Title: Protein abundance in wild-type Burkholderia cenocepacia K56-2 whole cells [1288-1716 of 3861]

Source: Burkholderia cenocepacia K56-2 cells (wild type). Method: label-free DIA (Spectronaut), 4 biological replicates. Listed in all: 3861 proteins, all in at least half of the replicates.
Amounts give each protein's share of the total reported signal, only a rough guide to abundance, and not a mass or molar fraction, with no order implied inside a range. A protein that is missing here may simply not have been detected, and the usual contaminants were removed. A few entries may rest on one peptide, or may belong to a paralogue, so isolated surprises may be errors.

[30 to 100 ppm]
Gene or accession	Protein name
443591215	hypothetical protein BURCENK562V_A2510, partial
443592743	sporulation and cell division repeat protein
443592903	hypothetical protein BURCENK562V_B0562
443592939	esterase, PHB depolymerase family
443594340	NIL domain protein
443594467	formimidoylglutamate deiminase
443594554	transcriptional regulator, GntR family
443594656	GTP-binding protein HflX
443594717	tRNA threonylcarbamoyl adenosine modification protein YjeE
443595384	RNA methyltransferase, RsmE family
443595526	hypothetical protein BURCENK562V_P0082
443595588	hypothetical protein BURCENK562V_1423
443595777	agmatinase
443597452	hypothetical protein BURCENK562V_0113
443597758	ribonucleoside-diphosphate reductase, adenosylcobalamin-dependent
443598383	squalene synthase HpnD
443598860	transcriptional regulator, TetR family
443599497	DNA primase
443599915	3-deoxy-D-manno-octulosonic-acid transferase, partial
443601002	LysR substrate binding domain protein
443601098	oligopeptide/dipeptide transporter, C-terminal domain protein
443601721	DNA mismatch repair protein
443601797	hypothetical protein BURCENK562V_B0319, partial
443602517	PF04340 family protein, partial
443602659	hypothetical protein BURCENK562V_0859
443603340	tRNA-guanine transglycosylase
443604559	thioesterase family protein
443605389	periplasmic binding protein and sugar binding domain of the LacI family protein
443605679	hypothetical protein BURCENK562V_0656, partial
B3KYE4	RNA polymerase sigma-70 factor, TIGR02943 family
B4E565	PF12512 family protein
B4E587	ATP synthase F0, A subunit
B4E5G8	L-ornithine N(alpha)-acyltransferase
B4E5I6	Membrane protein
B4E5M9	putative lipoprotein
B4E5N8	RNA polymerase factor sigma-70
B4E5P7	KR domain protein
B4E5Q1	globin, protozoan/cyanobacterial family
B4E5S3	ribonuclease E/G family protein
B4E5U8	redoxin
B4E5X3	polyprenyl synthetase
B4E5X8	dephospho-CoA kinase
B4E602	shikimate kinase
B4E612	class II glutamine amidotransferase
B4E620	putative glycine oxidase ThiO
B4E622	thiazole biosynthesis protein ThiG
B4E626	Membrane protein
B4E630	ABC transporter, ATP-binding protein
B4E636	histidinol-phosphate transaminase
B4E647	twin arginine-targeting protein translocase TatB
B4E652	molybdopterin-binding domain of aldehyde dehydrogenase protein
B4E654	acyl-CoA dehydrogenase N-terminal domain protein
B4E6B9	OsmC-like protein
B4E6C4	PRC-barrel domain protein
B4E6E9	transcriptional regulator, TetR family
B4E6G7	chorismate lyase
B4E6H0	Glyoxalase-like domain-containing protein
B4E6H4	phenazine biosynthesis protein, PhzF family
B4E6K5	molybdopterin oxidoreductase
B4E6Q2	cytochrome c1 family protein
B4E6R1	type VI secretion lipoprotein, VC_A0113 family
B4E6R9	type VI secretion ATPase, ClpV1 family
B4E6S2	type VI secretion-associated protein, BMA_A0400 family
B4E6T5	PF07209 family protein
B4E6U2	aromatic ring-opening dioxygenase, catalytic subunit LigB
B4E6V1	isochorismatase family protein
B4E6X7	NUDIX domain protein
B4E725	calcineurin-like phosphoesterase family protein
B4E726	FAD linked oxidase, C-terminal domain protein
B4E764	transposase, mutator family
B4E7B3	protein ApaG
B4E7B6	phenylacetic acid degradation protein PaaD
B4E7D6	HTH cro/C1-type domain-containing protein
B4E7D7	tRNA modification GTPase TrmE
B4E7E5	metal-binding domain of Ada
B4E7E7	glutamate--cysteine ligase
B4E7F2	phosphonate utilization associated transcriptional regulator
B4E7V2	4-phosphoerythronate dehydrogenase
B4E7V3	LysR substrate binding domain protein
B4E7W1	ribosomal RNA small subunit methyltransferase B
B4E7Y2	peptidase, M48 family, partial
B4E808	phosphotransferase enzyme family protein
B4E814	flagellar assembly protein FliH
B4E824	bacterial type II and III secretion system protein
B4E829	putative lipoprotein
B4E865	Mu-like prophage FluMu protein gp41
B4E883	PF11363 family protein
B4E8A7	FR47-like protein
B4E8D7	copper/zinc superoxide dismutase
B4E8E4	ScpA/B protein
B4E8E7	CobQ/CobB/MinD/ParA nucleotide binding domain protein
B4E8I0	endonuclease/exonuclease/phosphatase family protein
B4E8J7	5-formyltetrahydrofolate cyclo-ligase
B4E8J9	NAD dependent epimerase/dehydratase family protein
B4E8K5	flagellar biosynthesis anti-sigma factor FlgM
B4E8L2	flagellar basal-body rod protein FlgG
B4E8L8	flagellar hook-associated protein FlgK
B4E8M8	glutathione-disulfide reductase
B4E8N7	NUDIX domain protein
B4E8R2	oxidoreductase, aldo/keto reductase family protein
B4E8R6	tRNA 2-selenouridine synthase
B4E8S5	sulfate ABC transporter, sulfate-binding protein
B4E8V1	gram-negative pili assembly chaperone, N-terminal domain protein
B4E8V4	sulfate adenylyltransferase, large subunit
B4E8V5	sulfate adenylyltransferase, small subunit
B4E8V6	adenylylsulfate reductase, thioredoxin dependent
B4E8W8	DinB family protein
B4E8Z5	phosphoribosylglycinamide formyltransferase
B4E8Z9	phosphopantothenoylcysteine decarboxylase/phosphopantothenate--cysteine ligase
B4E925	cupin domain protein
B4E938	Class I SAM-dependent methyltransferase
B4E940	Uncharacterized protein
B4E972	2-oxoacid:ferredoxin/flavodoxin oxidoreductase, gamma subunit
B4E977	CutC family protein
B4E999	malleobactin biosynthesis enzyme MbaF
B4E9A4	cob(I)yrinic acid a,c-diamide adenosyltransferase
B4E9D1	MarR family protein
B4E9G7	UDP-N-acetylmuramate dehydrogenase
B4E9I0	ThiF family protein
B4E9L9	YchJ-like middle NTF2-like domain-containing protein
B4E9N5	transcriptional regulator, IclR family, C-terminal domain protein
B4E9P2	Exported protein
B4E9T2	glyoxalase-like domain protein
B4E9Y1	PF11226 family protein
B4E9Z8	ABC transporter, ATP-binding protein
B4EA13	peptidase Do
B4EA16	D-alanyl-D-alanine carboxypeptidase/D-alanyl-D-alanine-endopeptidase
B4EA24	pyruvate kinase
B4EA49	signal peptidase I
B4EA60	phosphocarrier protein HPr
B4EA62	ThiF family protein
B4EA70	tRNA (cytidine(34)-2'-O)-methyltransferase
B4EA75	cytochrome c oxidase, subunit I
B4EA86	YCII-related domain-containing protein
B4EA96	putative lysophospholipase
B4EAB2	TipAS antibiotic-recognition domain protein
B4EAE8	Exported protein
B4EAF2	cystathionine beta-lyase
B4EAF4	carbohydrate kinase, PfkB family
B4EAI0	RNA polymerase sigma factor RpoE
B4EAJ0	septum formation protein Maf
B4EAJ3	Rieske [2Fe-2S] domain protein
B4EAL2	DUF4088 family protein
B4EAN5	16S rRNA processing protein RimM
B4EAP9	Membrane protein
B4EAQ4	glycosyltransferase family, helical bundle domain protein
B4EAQ9	ferredoxin
B4EAS7	Exported protein
B4EAT1	adenine phosphoribosyltransferase
B4EAU1	CobQ/CobB/MinD/ParA nucleotide binding domain protein
B4EAX6	Predicted 3'-5' exonuclease PolB-like domain-containing protein
B4EAY1	CoA-transferase family III protein
B4EAZ0	phosphoenolpyruvate:glucose-phosphotransferase regulator
B4EAZ5	branched-chain alpha-keto acid dehydrogenase subunit E2
B4EB06	transcriptional regulator
B4EB08	molybdopterin converting factor, subunit 2
B4EB13	aminotransferase AlaT
B4EB19	formyl transferase
B4EB78	NADH-dependent formate dehydrogenase delta subunit FdsD
B4EBA9	CHRD domain protein
B4EBB7	D-aminoacylase, C-terminal domain protein
B4EBC3	PF06155 family protein
B4EBD2	NUDIX domain protein
B4EBD6	enoyl-CoA hydratase/isomerase family protein
B4EBD8	enoyl-CoA hydratase/isomerase family protein
B4EBE7	4-hydroxythreonine-4-phosphate dehydrogenase
B4EBH9	2-hydroxy-3-oxopropionate reductase
B4EBJ0	hydrolase, TatD family
B4EBJ8	Thioesterase superfamily protein
B4EBK1	endoribonuclease L-PSP
B4EBK4	acetyl-CoA C-acetyltransferase
B4EBK5	isochorismatase family protein
B4EBL9	GDSL-like protein
B4EBP3	transcription elongation factor GreB
B4EBQ1	Exported protein
B4EBR6	recombination factor protein RarA
B4EBS0	Smr domain protein
B4EBS5	ABC transporter, solute-binding protein
B4EBS7	6-phosphogluconolactonase
B4EBU0	aminotransferase
B4EBW4	cytochrome C
B4EBX2	PAAR domain-containing protein
B4EBX6	LysR substrate binding domain protein
B4EC47	putative urate catabolism protein
B4EC79	SPFH domain/Band 7 family protein
B4ECE5	glycosyltransferase, group 2 family protein
B4ECJ2	pirin family protein
B4ECK6	FCD domain protein
B4ECK8	phospholipase C, phosphocholine-specific
B4ECM0	beta-hydroxyacyl-(acyl-carrier-protein) dehydratase FabZ
B4ECP7	ABC transporter, ATP-binding protein
B4ECP9	DNA repair protein RadA
B4ECQ2	phosphomethylpyrimidine kinase
B4ECQ6	tRNA threonylcarbamoyl adenosine modification protein YeaZ
B4ECR0	universal stress family protein
B4ECU7	lysine-arginine-ornithine-binding periplasmic protein
B4ECX0	4-phosphoerythronate dehydrogenase
B4ED19	PF05787 family protein
B4ED26	ABC transporter, ATP-binding protein
B4ED67	ubiquinol oxidase, subunit II
B4ED81	FAD dependent oxidoreductase domain protein
B4ED84	Exported protein
B4ED86	cupin domain protein, PF06172 family
B4ED95	putative lysophospholipase
B4EDA7	lipoprotein ABC transporter, ATP-binding protein
B4EDB4	FeS assembly protein IscX
B4EDB7	protein TolQ
B4EDD3	carboxymuconolactone decarboxylase family protein
B4EDE9	Uncharacterized protein
B4EDH8	DnaA regulatory inactivator Hda
B4EDI0	poly(A) polymerase
B4EDI4	DegT/DnrJ/EryC1/StrS aminotransferase family protein
B4EDJ4	Cof-like hydrolase
B4EDJ6	H-NS histone family protein
B4EDK1	flagellar motor protein MotB
B4EDS9	low molecular weight phosphotyrosine protein phosphatase
B4EDV0	peptidase, S9A/B/C family, catalytic domain protein
B4EDW8	peptidase C26
B4EDZ0	para-aminobenzoate synthase, component I
B4EDZ9	DNA repair protein RecN
B4EE09	putative glycolate oxidase, subunit GlcD
B4EE36	Mammalian cell entry related membrane protein
B4EE49	NUDIX domain protein
B4EE69	flagellar biosynthesis sigma factor
B4EE75	nitronate monooxygenase
B4EE83	metallo-beta-lactamase domain protein
B4EE87	phosphoheptose isomerase family protein
B4EE89	cytochrome C
B4EEB2	PF09998 family protein
B4EEH0	Hsp20/alpha crystallin family protein
B4EEH9	malonate decarboxylase, beta subunit
B4EEI0	malonate decarboxylase, gamma subunit, partial
B4EEJ1	DNA polymerase III, epsilon subunit
B4EEJ2	ribonuclease HI
B4EEK7	bacterial stress protein
B4EEM8	glutamate racemase
B4EEN3	LysR substrate binding domain protein
B4EEP1	excinuclease ABC, B subunit
B4EEP5	PF04378 family protein
B4EEX8	putative spermidine synthase
B4EEZ2	ABC transporter, substrate-binding protein, family 3
B4EEZ8	aminotransferase, class I/II
B4EF06	transcriptional regulator, PadR family
B4EF29	putative lipoprotein
B4EF87	Exported protein
B4EFA4	Activator of Hsp90 ATPase homologue 1/2-like C-terminal domain-containing protein
B4EFB9	glyoxalase-like domain protein
B4EFD5	di-trans,poly-cis-decaprenylcistransferase
B4EFD6	terpene synthase family, metal binding domain protein
B4EFE4	diaminopimelate decarboxylase
B4EFG3	cupin domain protein
B4EFH2	MerR DNA-binding domain-containing protein
B4EFJ2	entericidin EcnA/B family protein
B4EFK4	bifunctional protein FolC
B4EFM9	L-seryl-tRNA(Sec) selenium transferase
B4EFT4	LysR substrate binding domain protein
B4EFW2	beta-lactamase
B4EFW5	amylo-alpha-1,6-glucosidase
B4EFX5	isochorismatase family protein
B4EFY7	arsenate reductase
B4EFZ2	plasmid replication region DNA-binding N-terminal domain protein
B4EG11	Membrane protein
B4EG12	siderophore-interacting protein
B4EG46	PF09979 family protein
B4EG88	antibiotic biosynthesis monooxygenase
B4EG89	alcohol dehydrogenase, iron-dependent
B4EGC6	methylmalonate-semialdehyde dehydrogenase (acylating)
B4EGD9	Uncharacterized protein
B4EGE5	Activator of Hsp90 ATPase homologue 1/2-like C-terminal domain-containing protein
B4EGI6	4-carboxymuconolactone decarboxylase
B4EGR1	isochorismatase family protein
B4EGV8	enoyl-CoA hydratase
B4EGZ4	FCD domain protein
B4EH39	phosphotransferase enzyme family protein
B4EH73	DEAD/DEAH box helicase
B4EH93	Membrane protein
B4EHD3	MarR family protein
B4EHH5	glycine hydroxymethyltransferase
B4EHJ9	ABC transporter, ATP-binding protein
B4EHQ3	response regulator receiver domain protein
B4EHT1	asparaginase
B4EI13	YgbK domain protein
B4EI90	nitroreductase family protein
B4EIG0	MOSC N-terminal beta barrel domain protein
B4EIJ9	acyl-CoA dehydrogenase, C-terminal domain protein
B4EIM7	inosine-uridine preferring nucleoside hydrolase
B4EIQ2	hexose kinase, 1-phosphofructokinase family
B4EIQ4	sugar fermentation stimulation protein
B4EIU6	DNA-binding helix-turn-helix protein
B4EJ32	PF04343 family protein
B4EJ67	aldehyde dehydrogenase (NAD) domain protein
B4EJI2	Exported protein
B4EJI4	response regulator receiver domain protein
B4EJK1	Uncharacterized protein
B4EJP8	succinylglutamate desuccinylase/aspartoacylase family protein
B4EJU3	quinone oxidoreductase, YhdH/YhfP family
B4EJV7	Exported protein
B4EJY8	oxidoreductase, short chain dehydrogenase/reductase family protein
B4EKE7	IclR helix-turn-helix domain protein
B4EKF3	metallo-beta-lactamase domain protein
B4EKW9	putative AcnD accessory protein PrpF
B4EKX0	2-methylisocitrate dehydratase, Fe/S-dependent
B4EKY0	H-NS histone family protein
B4EL08	Phosphonomutase
B4ELC3	magnesium-importing ATPase
B4ELE0	Exported protein
B4ELG2	3-deoxy-7-phosphoheptulonate synthase
B4ELI0	toxin-antitoxin system, toxin component, GNAT family
B4ELP0	Membrane protein
B4ELS1	ABC transporter, substrate-binding protein, family 5
B4ELU3	SnoaL-like polyketide cyclase
B4ELW8	toxin-antitoxin system, toxin component, GNAT family
B4ELX0	cold-shock DNA-binding domain protein
B4ELZ3	nitronate monooxygenase
B4ELZ8	GlcG protein
B4EM08	hopanoid-associated phosphorylase
B4EM13	esterase EstC
B4EM23	O-acetylhomoserine aminocarboxypropyltransferase/cysteine synthase
B4EM87	glyoxalase-like domain protein
B4EM91	amidase
B4EM98	PPC domain-containing protein
B4EMD5	Glyoxalase/bleomycin resistance/dioxygenase superfamily protein
B4EMK7	muconate/chloromuconate cycloisomerase family protein
B4EML3	ring hydroxylating beta subunit
B4EMQ0	glyoxalase-like domain protein
B4EN02	histidine kinase A domain protein
B4EN26	Rieske [2Fe-2S] domain protein
B4EN51	aspartate carbamoyltransferase
B4EN60	GroES-like protein
B4ENF8	Methyltransferase FkbM domain-containing protein
B4EP32	chaperonin GroS
B4EPM2	putative dTDP-4-dehydrorhamnose reductase
B4EPP7	ABC transporter, quaternary amine uptake transporter family, substrate-binding protein
B4EPS5	oxidoreductase, aldo/keto reductase family protein
B4EPS7	putative als operon regulatory protein AlsR
B4EPY5	Exported protein
B4EQ07	ABC transporter, substrate-binding protein, family 3
B4EQ25	FR47-like protein
B4EQ53	LysR substrate binding domain protein
B4EQI9	Uncharacterized protein
B4EQK3	PF12512 family protein
BCAL0119	BadF/BadG/BcrA/BcrD ATPase family protein
BCAL0351	Putative type VI secretion system protein TssM
BCAL0504	PUA domain-containing protein
BCAL0540	Putative ATPase
BCAL0760	Probable lipoprotein
BCAL0892	Putative nucleotidyl transferase
BCAL1013	Protein-arginine rhamnosyltransferase
BCAL1192	Putative DNA-binding protein
BCAL1478	Putative hydrolase
BCAL1498	Uncharacterized protein
BCAL1592	Putative phage transposition protein
BCAL1979	Putative fatty acid degradation protein
BCAL2094	Putative RNA pseudouridylate synthase
BCAL2187	Putative exported protein
BCAL2196	HesB family protein
BCAL2230	Putative ATP-dependent helicase
BCAL2403	Putative LPS core biosynthesis protein
BCAL2424	Putative electron transport-related protein
BCAL2906	Uncharacterized protein
BCAL2992	Putative lipoprotein
BCAL3076A	Putative DNA-binding protein
BCAL3143	Scaffold protein FimL second domain-containing protein
BCAL3170	Polyketide cyclase
BCAL3199	Putative thioesterase
BCAL3205a	Putative phage-related regulator
BCAM0009	Putative DNA-binding protein
BCAM0152	Putative lipoprotein
BCAM0524	AAA family ATPase protein
BCAM1053a	Putative phage DNA-binding protein
BCAM1248	Putative oxygenase
BCAM1297	Metallo peptidase, family M55
BCAM1395	Putative sulfurtransferase
BCAM1708	Putative aldo/keto reductase
BCAM1737	Putative exported glycoprotein
BCAM1823	S-adenosyl-L-methionine-dependent methyltransferase
BCAM1856	IclR family regulatory protein
BCAM1869	DUF4902 domain-containing protein
BCAM1881	Hypothetical phage protein
BCAM2721	Uncharacterized protein
BCAS0051	Putative glycerol utilisation-related protein
BCAS0347	Putative binding-protein-dependent transport system component
BCAS0674	RES domain-containing protein
BCAS0724	Peptide methionine sulfoxide reductase family protein
BCAS0747	YhaN AAA domain-containing protein
BceJ2315_15790	UPF0303 protein BceJ2315_15790
BceJ2315_30860	Putative pre-16S rRNA nuclease
bcsB	Cyclic di-GMP binding protein
bioC	Malonyl-[acyl-carrier protein] O-methyltransferase
cca	Multifunctional CCA protein
coaX	Type III pantothenate kinase
cysB	HTH-type transcriptional regulator CysB
dcd	dCTP deaminase
dnaA	Chromosomal replication initiator protein DnaA
dut	Deoxyuridine 5'-triphosphate nucleotidohydrolase
engB	Probable GTP-binding protein EngB
gluQ	Glutamyl-Q tRNA(Asp) synthetase
gpsA	Glycerol-3-phosphate dehydrogenase [NAD(P)+]
hemA	Glutamyl-tRNA reductase
hpaR	Putative homoprotocatechuate degradative operon repressor
hrcA	Heat-inducible transcription repressor HrcA
hscA	Chaperone protein HscA homolog
ihfA	Integration host factor subunit alpha
ilvG	Acetolactate synthase, large subunit
ispD	2-C-methyl-D-erythritol 4-phosphate cytidylyltransferase
lpxK	Tetraacyldisaccharide 4'-kinase
miaA	tRNA dimethylallyltransferase
miaB	tRNA-2-methylthio-N(6)-dimethylallyladenosine synthase
mnmA	tRNA-specific 2-thiouridylase MnmA
mnmG	tRNA uridine 5-carboxymethylaminomethyl modification enzyme MnmG
mscL	Large-conductance mechanosensitive channel
msrB	Peptide methionine sulfoxide reductase MsrB
murG	UDP-N-acetylglucosamine--N-acetylmuramyl-(pentapeptide) pyrophosphoryl-undecaprenol N-acetylglucosamine transferase
nrdR	Transcriptional repressor NrdR
nuoA	NADH-quinone oxidoreductase subunit A
pepA	Probable cytosol aminopeptidase
prfA	Peptide chain release factor 1
pyrB	Aspartate carbamoyltransferase catalytic subunit
recC	RecBCD enzyme subunit RecC
rlmN	Dual-specificity RNA methyltransferase RlmN
rmlD	dTDP-4-dehydrorhamnose reductase
ssuR	HTH-type transcriptional regulator SsuR
thiC	Phosphomethylpyrimidine synthase
thiL	Thiamine-monophosphate kinase
trmD	tRNA (guanine-N(1)-)-methyltransferase
trpD	Anthranilate phosphoribosyltransferase
tsaD	tRNA N6-adenosine threonylcarbamoyltransferase
tsr	Methyl-accepting chemotaxis protein
yidC	Membrane protein insertase YidC